Title: Protein composition of bovine retinal rod disc membranes (rows 1–192 of 385)

Rod outer segment disc membranes were isolated from commercially obtained cow retinas by sucrose-gradient ultracentrifugation. Loosely attached soluble and peripheral proteins were partly washed off before the membranes were digested and analysed. Rod discs are stacked membrane sacs that hold the light receptor rhodopsin and the proteins of the phototransduction cascade.

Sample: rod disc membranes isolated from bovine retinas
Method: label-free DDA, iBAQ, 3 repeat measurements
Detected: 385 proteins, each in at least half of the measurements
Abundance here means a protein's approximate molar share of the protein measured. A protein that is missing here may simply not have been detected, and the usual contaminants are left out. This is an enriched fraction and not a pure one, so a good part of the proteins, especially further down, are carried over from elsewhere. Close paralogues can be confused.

RHO (Rhodopsin): 35%, usual location: membrane and cell projection; P81947 (Tubulin alpha-1B chain): 4.3%, usual location: cytoplasm and cytoskeleton; ROM1 (Rod outer segment membrane protein 1): 3.8%, usual location: photoreceptor inner segment membrane and photoreceptor outer segment membrane; GNGT1 (Guanine nucleotide-binding protein G(T) subunit gamma-T1): 3.5%, usual location: cell membrane; GNAT1 (Guanine nucleotide-binding protein G(t) subunit alpha-1): 3.2%, usual location: cell projection and cilium; GNB1 (Guanine nucleotide-binding protein G(I)/G(S)/G(T) subunit beta-1): 3.1%; ATP5F1B (ATP synthase F(1) complex catalytic subunit beta, mitochondrial): 3%, usual location: mitochondrion; PRPH2 (Peripherin-2): 2.8%, usual location: membrane and cell projection; ATP5F1A (ATP synthase F(1) complex subunit alpha, mitochondrial): 2.5%, usual location: mitochondrion and cell membrane; TUBB4B (Tubulin beta-4B chain): 1.9%, usual location: cytoplasm and cytoskeleton; SLC25A6 (ADP/ATP translocase 3): 1.8%, usual location: mitochondrion and membrane; ATP5ME (ATP synthase F(0) complex subunit e, mitochondrial): 1.2%, usual location: mitochondrion.
TUBA1D (Tubulin alpha-1D chain): 1.1%, usual location: cytoplasm and cytoskeleton; CNGA1 (Cyclic nucleotide-gated channel alpha-1): 0.97%, usual location: cell membrane; GAPDH (Glyceraldehyde-3-phosphate dehydrogenase): 0.86%, usual location: cytoplasm and cytosol; SAG (S-arrestin): 0.86%, usual location: cell projection and cilium; MDH2 (Malate dehydrogenase, mitochondrial): 0.85%, usual location: mitochondrion; ATP5MF (ATP synthase F(0) complex subunit f, mitochondrial): 0.81%, usual location: mitochondrion; NDUFA4 (Cytochrome c oxidase subunit NDUFA4): 0.72%, usual location: mitochondrion; ENO1 (Alpha-enolase): 0.65%, usual location: cytoplasm and cell membrane; ATP5F1D (ATP synthase F(1) complex subunit delta, mitochondrial): 0.64%, usual location: mitochondrion; COX4I1 (Cytochrome c oxidase subunit 4 isoform 1, mitochondrial): 0.63%, usual location: mitochondrion; CKMT1 (Creatine kinase U-type, mitochondrial): 0.53%, usual location: mitochondrion; COX6B1 (Cytochrome c oxidase subunit 6B1): 0.5%, usual location: mitochondrion.
ATP5PB (ATP synthase peripheral stalk subunit b, mitochondrial): 0.47%, usual location: mitochondrion; SLC25A3 (Solute carrier family 25 member 3): 0.44%, usual location: mitochondrion; ATP5MG (ATP synthase F(0) complex subunit g, mitochondrial): 0.44%, usual location: mitochondrion; ATP5PD (ATP synthase peripheral stalk subunit d, mitochondrial): 0.41%, usual location: mitochondrion; RAB1B (Ras-related protein Rab-1B): 0.4%, usual location: cytoplasm and membrane; SLC25A4 (ADP/ATP translocase 1): 0.39%, usual location: mitochondrion and membrane; COX6C (Cytochrome c oxidase subunit 6C): 0.39%, usual location: mitochondrion; OPN1LW (Long-wave-sensitive opsin 1): 0.38%, usual location: membrane; MT-CO2 (Cytochrome c oxidase subunit 2): 0.37%, usual location: mitochondrion; ACTG1 (Actin, cytoplasmic 2): 0.34%, usual location: cytoplasm and cytoskeleton; COX5B (Cytochrome c oxidase subunit 5B, mitochondrial): 0.33%, usual location: mitochondrion; SLC25A5 (ADP/ATP translocase 2): 0.32%, usual location: mitochondrion and membrane.
ATP5F1C (ATP synthase F(1) complex subunit gamma, mitochondrial): 0.32%, usual location: mitochondrion; ATP5PO (ATP synthase peripheral stalk subunit OSCP, mitochondrial): 0.32%, usual location: mitochondrion; CKB (Creatine kinase B-type): 0.31%, usual location: cytoplasm and cytosol; ATP1A1 (Sodium/potassium-transporting ATPase subunit alpha-1): 0.31%, usual location: cell membrane and basolateral cell membrane; GLUL (Glutamine synthetase): 0.31%, usual location: cytoplasm and cytosol; COX5A (Cytochrome c oxidase subunit 5A, mitochondrial): 0.3%, usual location: mitochondrion; GNAO1 (Guanine nucleotide-binding protein G(o) subunit alpha): 0.28%, usual location: cell membrane and membrane; RCVRN (Recoverin): 0.28%, usual location: photoreceptor inner segment and cell projection; SLC25A11 (Mitochondrial 2-oxoglutarate/malate carrier protein): 0.27%, usual location: mitochondrion; TUBB5 (Tubulin beta-5 chain): 0.26%, usual location: cytoplasm and cytoskeleton; VDAC1 (Non-selective voltage-gated ion channel VDAC1): 0.26%, usual location: mitochondrion and cell membrane; SLC25A22 (Mitochondrial glutamate carrier 1): 0.26%, usual location: mitochondrion.
SLC2A1 (Solute carrier family 2, facilitated glucose transporter member 1): 0.25%, usual location: cell membrane and photoreceptor inner segment; CS (Citrate synthase, mitochondrial): 0.24%, usual location: mitochondrion; RGS9BP (Regulator of G-protein signaling 9-binding protein): 0.23%, usual location: membrane; UQCR10 (Cytochrome b-c1 complex subunit 9): 0.23%, usual location: mitochondrion; RHOA (Transforming protein RhoA): 0.23%, usual location: cell membrane and cytoplasm; HBB (Hemoglobin subunit beta): 0.23%; UQCRC2 (Cytochrome b-c1 complex subunit 2, mitochondrial): 0.23%, usual location: mitochondrion; CALM (Calmodulin): 0.22%, usual location: cytoplasm and cytoskeleton; RGS9 (Regulator of G-protein signaling 9): 0.22%, usual location: membrane; ABCA4 (Retinal-specific phospholipid-transporting ATPase ABCA4): 0.22%, usual location: membrane and cell projection; HK1 (Hexokinase-1): 0.21%, usual location: mitochondrion and cytoplasm; UQCRB (Cytochrome b-c1 complex subunit 7): 0.21%, usual location: mitochondrion.
CNGB1 (Cyclic nucleotide-gated channel beta-1): 0.21%, usual location: membrane; RAB3A (Ras-related protein Rab-3A): 0.21%, usual location: cytoplasm and cytosol; PDE6G (Retinal rod rhodopsin-sensitive cGMP 3',5'-cyclic phosphodiesterase subunit gamma): 0.21%, detected in 2 of 3; UQCRFS1 (Cytochrome b-c1 complex subunit Rieske, mitochondrial): 0.2%, usual location: mitochondrion; ATP5PF (ATP synthase peripheral stalk subunit F6, mitochondrial): 0.19%, usual location: mitochondrion; UQCRC1 (Cytochrome b-c1 complex subunit 1, mitochondrial): 0.19%, usual location: mitochondrion; GNG2 (Guanine nucleotide-binding protein G(I)/G(S)/G(O) subunit gamma-2): 0.19%, usual location: cell membrane; UQCRH (Cytochrome b-c1 complex subunit 6, mitochondrial): 0.17%, usual location: mitochondrion; BASP1 (Brain acid soluble protein 1): 0.17%, usual location: cell membrane and cell projection; HSPE1 (10 kDa heat shock protein, mitochondrial): 0.17%, usual location: mitochondrion; PHB1 (Prohibitin 1): 0.17%, usual location: mitochondrion and nucleus; HBA (Hemoglobin subunit alpha): 0.16%.
GOT2 (Aspartate aminotransferase, mitochondrial): 0.16%, usual location: mitochondrion and cell membrane; RAB6B (Ras-related protein Rab-6B): 0.16%, usual location: Golgi and endoplasmic reticulum; NDUFB3 (NADH dehydrogenase [ubiquinone] 1 beta subcomplex subunit 3): 0.15%, usual location: mitochondrion; VDAC2 (Non-selective voltage-gated ion channel VDAC2): 0.15%, usual location: mitochondrion and membrane; RAB7A (Ras-related protein Rab-7a): 0.14%, usual location: cytoplasmic vesicle and phagosome membrane; GUCY2D (Retinal guanylyl cyclase 1): 0.14%, usual location: photoreceptor outer segment membrane and endoplasmic reticulum; COX6A1 (Cytochrome c oxidase subunit 6A1, mitochondrial): 0.14%, usual location: mitochondrion; NDUFS5 (NADH dehydrogenase [ubiquinone] iron-sulfur protein 5): 0.14%, usual location: mitochondrion; RAB11B/RAB11A (Ras-related protein Rab-11B): 0.14%, usual location: recycling endosome membrane and cytoplasmic vesicle; RAP1A (Ras-related protein Rap-1A): 0.13%, usual location: cell membrane and cytoplasm; TUBB2B (Tubulin beta-2B chain): 0.13%, usual location: cytoplasm and cytoskeleton; PDHB (Pyruvate dehydrogenase E1 component subunit beta, mitochondrial): 0.13%, usual location: mitochondrion.
YWHAE (14-3-3 protein epsilon): 0.13%, usual location: nucleus and cytoplasm; SFXN1 (Sideroflexin-1): 0.12%, usual location: mitochondrion; PHB2 (Prohibitin-2): 0.12%, usual location: mitochondrion and cytoplasm; CISD1 (CDGSH iron-sulfur domain-containing protein 1): 0.12%, usual location: mitochondrion; PRDX3 (Thioredoxin-dependent peroxide reductase, mitochondrial): 0.12%, usual location: mitochondrion and cytoplasm; PDE6B (Rod cGMP-specific 3',5'-cyclic phosphodiesterase subunit beta): 0.12%, usual location: membrane and cell projection; NDUFV2 (NADH dehydrogenase [ubiquinone] flavoprotein 2, mitochondrial): 0.11%, usual location: mitochondrion; STXBP1 (Syntaxin-binding protein 1): 0.11%, usual location: cytoplasm and cytosol; NDUFA2 (NADH dehydrogenase [ubiquinone] 1 alpha subcomplex subunit 2): 0.11%, usual location: mitochondrion; PPIA (Peptidyl-prolyl cis-trans isomerase A): 0.1%, usual location: cytoplasm and secreted; NDUFV1 (NADH dehydrogenase [ubiquinone] flavoprotein 1, mitochondrial): 0.1%, usual location: mitochondrion; NDUFA5 (NADH dehydrogenase [ubiquinone] 1 alpha subcomplex subunit 5): 0.1%, usual location: mitochondrion.
NDUFB9 (NADH dehydrogenase [ubiquinone] 1 beta subcomplex subunit 9): 0.1%, usual location: mitochondrion; PDHA1 (Pyruvate dehydrogenase E1 component subunit alpha, somatic form, mitochondrial): 0.1%, usual location: mitochondrion; MT-ATP8 (ATP synthase F(0) complex subunit 8): 0.1%, usual location: mitochondrion; HSPA8 (Heat shock cognate 71 kDa protein): 0.099%, usual location: cytoplasm and melanosome; VAMP2/VAMP3 (Vesicle-associated membrane protein 2): 0.099%, usual location: cytoplasmic vesicle and secretory vesicle; NDUFB10 (NADH dehydrogenase [ubiquinone] 1 beta subcomplex subunit 10): 0.097%, usual location: mitochondrion; NDUFA13 (NADH dehydrogenase [ubiquinone] 1 alpha subcomplex subunit 13): 0.096%, usual location: mitochondrion and nucleus; RAC1/RAC2 (Ras-related C3 botulinum toxin substrate 1): 0.094%, usual location: cell membrane and melanosome; LDHB (L-lactate dehydrogenase B chain): 0.093%, usual location: cytoplasm and mitochondrion; HSPD1 (60 kDa heat shock protein, mitochondrial): 0.09%, usual location: mitochondrion; COX7A2L (Cytochrome c oxidase subunit 7A2-like, mitochondrial): 0.09%, detected in 2 of 3, usual location: mitochondrion; LDHA (L-lactate dehydrogenase A chain): 0.089%, usual location: cytoplasm.
S100B (Protein S100-B): 0.088%, usual location: cytoplasm and nucleus; NDUFA11 (NADH dehydrogenase [ubiquinone] 1 alpha subcomplex subunit 11): 0.088%, usual location: mitochondrion; NDUFS1 (NADH-ubiquinone oxidoreductase 75 kDa subunit, mitochondrial): 0.083%, usual location: mitochondrion; NDUFS3 (NADH dehydrogenase [ubiquinone] iron-sulfur protein 3, mitochondrial): 0.082%, usual location: mitochondrion; NDUFA10 (NADH dehydrogenase [ubiquinone] 1 alpha subcomplex subunit 10, mitochondrial): 0.082%, usual location: mitochondrion; NDUFC2 (NADH dehydrogenase [ubiquinone] 1 subunit C2): 0.082%, usual location: mitochondrion; ACO2 (Aconitate hydratase, mitochondrial): 0.08%, usual location: mitochondrion; NDUFA9 (NADH dehydrogenase [ubiquinone] 1 alpha subcomplex subunit 9, mitochondrial): 0.08%, usual location: mitochondrion; RAB5C (Ras-related protein Rab-5C): 0.079%, usual location: cell membrane and early endosome membrane; VDAC3 (Non-selective voltage-gated ion channel VDAC3): 0.078%, usual location: mitochondrion and membrane; NDUFS8 (NADH dehydrogenase [ubiquinone] iron-sulfur protein 8, mitochondrial): 0.078%, usual location: mitochondrion; SFXN3 (Sideroflexin-3): 0.077%, usual location: mitochondrion.
NDUFA8 (NADH dehydrogenase [ubiquinone] 1 alpha subcomplex subunit 8): 0.076%, usual location: mitochondrion; HSPA9 (Stress-70 protein, mitochondrial): 0.072%, usual location: mitochondrion and nucleus; CDC42 (Cell division control protein 42 homolog): 0.071%, usual location: cell membrane and midbody; RAB18 (Ras-related protein Rab-18): 0.07%, detected in 2 of 3, usual location: endoplasmic reticulum and Golgi; NDUFA7 (NADH dehydrogenase [ubiquinone] 1 alpha subcomplex subunit 7): 0.069%, usual location: mitochondrion; TUBA4A (Tubulin alpha-4A chain): 0.069%, usual location: cytoplasm and cytoskeleton; COA3 (Cytochrome c oxidase assembly factor 3 homolog, mitochondrial): 0.068%, usual location: mitochondrion; RAB3C (Ras-related protein Rab-3C): 0.068%, usual location: cell membrane; SDHB (Succinate dehydrogenase [ubiquinone] iron-sulfur subunit, mitochondrial): 0.067%, usual location: mitochondrion; RGR (RPE-retinal G protein-coupled receptor): 0.067%, usual location: membrane; NDUFA12 (NADH dehydrogenase [ubiquinone] 1 alpha subcomplex subunit 12): 0.066%, usual location: mitochondrion; UQCRQ (Cytochrome b-c1 complex subunit 8): 0.063%, usual location: mitochondrion.
RBP3 (Retinol-binding protein 3): 0.061%, usual location: secreted and extracellular space; PDE6A (Rod cGMP-specific 3',5'-cyclic phosphodiesterase subunit alpha): 0.061%, usual location: cell membrane and cell projection; NDUFS2 (NADH dehydrogenase [ubiquinone] iron-sulfur protein 2, mitochondrial): 0.061%, usual location: mitochondrion; CYC1 (Cytochrome c1, heme protein, mitochondrial): 0.06%, usual location: mitochondrion; RLBP1 (Retinaldehyde-binding protein 1): 0.059%, usual location: cytoplasm; MGST3 (Glutathione S-transferase 3, mitochondrial): 0.059%, detected in 2 of 3, usual location: mitochondrion; NDUFS4 (NADH dehydrogenase [ubiquinone] iron-sulfur protein 4, mitochondrial): 0.058%, usual location: mitochondrion; HSPB1 (Heat shock protein beta-1): 0.058%, usual location: cytoplasm and nucleus; DPYSL2 (Dihydropyrimidinase-related protein 2): 0.058%, usual location: cytoplasm and cytosol; COX7A1 (Cytochrome c oxidase subunit 7A1, mitochondrial): 0.058%, detected in 2 of 3, usual location: mitochondrion; DLST (Dihydrolipoyllysine-residue succinyltransferase component of 2-oxoglutarate dehydrogenase complex, mitochondrial): 0.057%, usual location: mitochondrion and nucleus; FABP5 (Fatty acid-binding protein 5): 0.057%, usual location: cytoplasm and nucleus.
CTSD (Cathepsin D): 0.057%, usual location: lysosome and melanosome; PEBP1 (Phosphatidylethanolamine-binding protein 1): 0.056%, detected in 2 of 3, usual location: cytoplasm; NDUFB4 (NADH dehydrogenase [ubiquinone] 1 beta subcomplex subunit 4): 0.056%, detected in 2 of 3, usual location: mitochondrion; OPN1SW (Short-wave-sensitive opsin 1): 0.056%, usual location: cell membrane and photoreceptor inner segment; NDUFA6 (NADH dehydrogenase [ubiquinone] 1 alpha subcomplex subunit 6): 0.055%, usual location: mitochondrion; GLUD1 (Glutamate dehydrogenase 1, mitochondrial): 0.055%, usual location: mitochondrion and endoplasmic reticulum; CHCHD3 (MICOS complex subunit MIC19): 0.055%, usual location: mitochondrion and cytoplasm; SMIM20 (Small integral membrane protein 20): 0.055%, usual location: mitochondrion and secreted; GSTM1 (Glutathione S-transferase Mu 1): 0.054%, usual location: cytoplasm; GRK1 (Rhodopsin kinase GRK1): 0.053%, usual location: membrane and cell projection; NDUFS7 (NADH dehydrogenase [ubiquinone] iron-sulfur protein 7, mitochondrial): 0.053%, usual location: mitochondrion; DDAH1 (N(G),N(G)-dimethylarginine dimethylaminohydrolase 1): 0.052%, detected in 2 of 3.
SDHA (Succinate dehydrogenase [ubiquinone] flavoprotein subunit, mitochondrial): 0.052%, usual location: mitochondrion; PGK1 (Phosphoglycerate kinase 1): 0.052%, usual location: cytoplasm and cytosol; EEF1A1/EEF1A2 (Elongation factor 1-alpha 1): 0.051%, usual location: cytoplasm and nucleus; H1-2/H1-3/H1-1 (Histone H1.2): 0.05%, usual location: nucleus and chromosome; NDUFB8 (NADH dehydrogenase [ubiquinone] 1 beta subcomplex subunit 8, mitochondrial): 0.05%, usual location: mitochondrion; NCAM1 (Neural cell adhesion molecule 1): 0.049%, usual location: cell membrane; NDUFB11 (NADH dehydrogenase [ubiquinone] 1 beta subcomplex subunit 11, mitochondrial): 0.048%, usual location: mitochondrion; SYP (Synaptophysin): 0.047%, usual location: cytoplasmic vesicle and secretory vesicle; HSPA5 (Endoplasmic reticulum chaperone BiP): 0.045%, usual location: endoplasmic reticulum and melanosome; ATP1B2 (Sodium/potassium-transporting ATPase subunit beta-2): 0.045%, usual location: cell membrane; TUFM (Elongation factor Tu, mitochondrial): 0.045%, usual location: mitochondrion; HSP90AA1 (Heat shock protein HSP 90-alpha): 0.044%, usual location: nucleus and cytoplasm.
PSAP (Prosaposin): 0.044%, usual location: lysosome and secreted; NDUFS6 (NADH dehydrogenase [ubiquinone] iron-sulfur protein 6, mitochondrial): 0.042%, detected in 2 of 3, usual location: mitochondrion; PGAM1 (Phosphoglycerate mutase 1): 0.042%; SYT1 (Synaptotagmin-1): 0.041%, usual location: cytoplasmic vesicle and secretory vesicle membrane; SDR39U1 (Epimerase family protein SDR39U1): 0.041%; RPS25 (Small ribosomal subunit protein eS25): 0.041%, detected in 2 of 3, usual location: cytoplasm; TUBB3 (Tubulin beta-3 chain): 0.04%, usual location: cytoplasm and cytoskeleton; ALDH2 (Aldehyde dehydrogenase, mitochondrial): 0.04%, usual location: mitochondrion; ACAT1 (Acetyl-CoA acetyltransferase, mitochondrial): 0.04%, usual location: mitochondrion; NDUFB5 (NADH dehydrogenase [ubiquinone] 1 beta subcomplex subunit 5, mitochondrial): 0.039%, detected in 2 of 3, usual location: mitochondrion; PRDX1 (Peroxiredoxin-1): 0.039%, usual location: cytoplasm; YWHAZ (14-3-3 protein zeta/delta): 0.038%, usual location: cytoplasm and melanosome.
NDUFA3 (NADH dehydrogenase [ubiquinone] 1 alpha subcomplex subunit 3): 0.038%, detected in 2 of 3, usual location: mitochondrion; VIM (Vimentin): 0.038%, usual location: cytoplasm and cytoskeleton; HSD17B10 (3-hydroxyacyl-CoA dehydrogenase type-2): 0.037%, usual location: mitochondrion; IDH3A (Isocitrate dehydrogenase [NAD] subunit alpha, mitochondrial): 0.037%, usual location: mitochondrion; CYCS (Cytochrome c): 0.036%, detected in 2 of 3, usual location: mitochondrion; SLC24A1 (Sodium/potassium/calcium exchanger 1): 0.036%, usual location: cell membrane; SNAP25 (Synaptosomal-associated protein 25): 0.036%, detected in 2 of 3, usual location: cytoplasm and perinuclear region; ERP29 (Endoplasmic reticulum resident protein 29): 0.036%, detected in 2 of 3, usual location: endoplasmic reticulum and melanosome; RDH12 (Retinol dehydrogenase 12): 0.035%; GNB2 (Guanine nucleotide-binding protein G(I)/G(S)/G(T) subunit beta-2): 0.034%, usual location: cytoplasm and perinuclear region; SNCB/SNCA (Beta-synuclein): 0.034%, usual location: cytoplasm; OGDH (2-oxoglutarate dehydrogenase complex component E1): 0.034%, usual location: mitochondrion and nucleus.

Values are shares of the total protein signal, not absolute amounts. Rhodopsin dominates the list at about 35%. Tubulin alpha-1B, the disc-rim proteins ROM1 and peripherin-2 and the three subunits of the rod G protein transducin are among the next most abundant. The cGMP-gated channel CNGA1 and S-arrestin are detected at lower shares. Many ATP synthase, cytochrome c oxidase and ADP/ATP carrier subunits rank highly, which points to inner-segment mitochondria carried along in the preparation rather than to disc proteins. The long-wave cone opsin is also detected, probably from cone outer segments isolated with the rods.